Mus musculus Guanine nucleotide-binding protein G(I)/G(S)/G(O) subunit gamma-11 (Gng11)

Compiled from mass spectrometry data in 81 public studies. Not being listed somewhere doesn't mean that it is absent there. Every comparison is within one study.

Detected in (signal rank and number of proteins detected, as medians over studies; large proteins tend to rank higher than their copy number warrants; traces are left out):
- muscle-tendon junction — no. 1000 of 3400 (1 study)
- gonadal white adipocytes — no. 1700 of 7600 (1 study)
- glomerulus — no. 1600 of 6300 (3 studies, 1100 to 1700)
- liver sinusoidal endothelial cells — no. 1700 of 6500 (1 study)
- skeletal muscle — no. 1700 of 6500 (3 studies, 1600 to 3400)
- tendon — no. 1300 of 3600 (1 study)
- brain endothelial cells — no. 1600 of 5500 (3 studies, 1300 to 2100)
- lung — no. 1900 of 6300 (13 studies, middle half 1700 to 3100)
- gonadal adipose tissue — no. 2200 of 6400 (1 study)
- astrocytes — no. 2200 of 6200 (1 study)
- circle of Willis — no. 1900 of 4000 (1 study)
- kidney glomerulus — no. 2900 of 8800 (1 study)
- soleus muscle — no. 2300 of 5000 (3 studies, 900 to 3300)
- spleen — no. 2900 of 8200 (6 studies, 2400 to 4600)
- epididymal white adipose tissue — no. 2700 of 6200 (3 studies, 1900 to 3500)
- heart left ventricle — no. 2300 of 4200 (1 study)
- heart — no. 2500 of 4900 (10 studies, middle half 2100 to 2800)
- cerebellum — no. 2900 of 6700 (4 studies, 1300 to 3900)
- hypothalamus — no. 3100 of 7100 (3 studies, 1600 to 4100)
- gastrocnemius muscle — no. 2500 of 4700 (2 studies, 2400 to 2600)
- right atrium — no. 2800 of 5500 (1 study)
- subcutaneous white adipose tissue — no. 3200 of 7100 (2 studies, 2100 to 4300)
- left ventricle — no. 2700 of 4900 (2 studies, 2100 to 3300)
- aorta — no. 2700 of 4800 (1 study)
- thalamus — no. 3700 of 8800 (1 study)
- right ventricle — no. 2800 of 5000 (2 studies, 2400 to 3200)
- striatum — no. 3200 of 6500 (3 studies, 1400 to 4000)
- left atrium — no. 3000 of 5500 (1 study)
- cardiac outflow tract — no. 3300 of 6200 (1 study)
- brain — no. 3700 of 7400 (9 studies, middle half 3000 to 4700)
- glomeruli — no. 4400 of 9700 (1 study)
- kidney — no. 4100 of 8200 (3 studies, 3300 to 4500)
- colon — no. 4500 of 8800 (3 studies, 3300 to 4600)
- bEnd.3 cells — no. 3600 of 5600 (1 study)
- cardiomyocytes — no. 3600 of 5500 (1 study)
- stomach — no. 4300 of 7700 (3 studies, 3700 to 5300)
- brown adipose tissue — no. 3900 of 6100 (3 studies, 2700 to 5300)
- liver — no. 4100 of 6600 (7 studies, 1500 to 6100)
- cerebral cortex — no. 4400 of 7200 (3 studies, 2000 to 5700)
- large intestine — no. 4500 of 7300 (1 study)
- diaphragm — no. 4100 of 6100 (1 study)
- ovary — no. 4800 of 7900 (1 study)
- forebrain — no. 5000 of 7600 (1 study)
- visceral adipose tissue — no. 5700 of 8700 (1 study)
- subcutaneous adipose tissue — no. 5900 of 8700 (1 study)
- embryonic fibroblasts — no. 6100 of 9000 (1 study)

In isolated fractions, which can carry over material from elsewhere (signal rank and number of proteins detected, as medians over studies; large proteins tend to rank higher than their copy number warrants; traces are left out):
- brain microvessels, microvascular fragments — no. 610 of 9100 (1 study)
- lung, nuclear extract — no. 570 of 7400 (1 study)
- brain endothelial cells, extracellular vesicles — no. 1100 of 4900 (1 study)
- kidney, nuclear extract — no. 2100 of 7200 (1 study)

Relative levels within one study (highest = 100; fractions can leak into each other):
- kidney 100, brain 91, liver 40
- subcutaneous white adipose tissue 100, gonadal adipose tissue 93, lung 90, stomach 87, down to brain 34
- tectum 100, cerebellum 85, striatum 81, septum 76, down to hippocampus 40

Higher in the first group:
- cytoplasmic fraction of bone marrow cells from INR leukemic mice co-cultured with bone marrow endothelial cells | Compound 27 Elovl1 inhibitor (5 days) vs vehicle | 1.8× (n=3)
- distal colon of mice | treated vs untreated | 1.5× (n=8)
- subcutaneous white adipose tissue of male C57BL/6J mice | cold (5 °C) vs thermoneutral (30 °C), 3 weeks | 1.6× (n=5)

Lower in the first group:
- lung of adult C57BL/6J mice | bleomycin (21 days) vs PBS, in wild type | 1.5× (n=3)
- primary hepatocytes isolated from liver of adult male C57BL/6NTac mice and 2D-cultured vs liver of adult male C57BL/6NTac mice | 24 h 2D culture of primary hepatocytes vs whole liver | quantified only in Liver (n=8)

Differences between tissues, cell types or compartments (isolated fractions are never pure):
- Mus musculus | isolated brain endothelial cells vs full brain tissue | 5.5× higher (n=4)
- Mus musculus | cerebellum vs frontal cortex | 1.7× higher (n=8)
- Mus musculus nuclear extract | kidney vs liver, ZT7 | 2× higher (n=3)
- heart tissue of mice | left atrium vs left ventricle | 2× lower (n=3)
- Mus musculus | liver vs brain | 2.3× lower (n=2)
- Mus musculus nuclear extract | lung vs liver, ZT7 | 15× higher (n=3)
- Mus musculus nuclear extract | lung vs liver, ZT10 | 12× higher (n=3)